== Drosophila melanogaster lat – Origin recognition complex subunit 3 ==

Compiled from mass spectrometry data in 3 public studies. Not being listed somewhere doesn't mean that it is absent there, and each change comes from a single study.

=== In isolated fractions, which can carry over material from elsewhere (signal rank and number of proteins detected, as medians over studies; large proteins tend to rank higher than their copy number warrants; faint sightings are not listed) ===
- embryo, nucleus — #510 of 3600 (1 study)
- embryo, nuclear matrix — #310 of 1300 (1 study)

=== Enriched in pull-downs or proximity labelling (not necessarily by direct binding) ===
- anti-GFP pull-downs from Drosophila S2 cells vs anti-GFP pull-downs from Drosophila S2 cells expressing GFP; detour:GFP pull-down vs GFP alone: quantified only in detour:GFP (n=3)